Title: I79_015184 Serine hydroxymethyltransferase, Cricetulus griseus [G3HW36]

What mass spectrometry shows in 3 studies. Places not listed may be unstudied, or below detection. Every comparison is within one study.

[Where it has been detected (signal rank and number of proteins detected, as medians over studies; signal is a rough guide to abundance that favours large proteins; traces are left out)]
- V79 cells  #37 of 2200 (1 study)
- CHO cells  #140 of 1100 (1 study)

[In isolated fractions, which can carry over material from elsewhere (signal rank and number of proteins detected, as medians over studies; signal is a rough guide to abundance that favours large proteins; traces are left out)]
- CHO cells, subcellular fractions pooled  #170 of 4600 (1 study)

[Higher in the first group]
- concentrated feed (hyperosmolality) vs control medium addition, day 8, in CHO DP-12 cells in fed-batch suspension culture, day 8: 1.6-fold (n=4)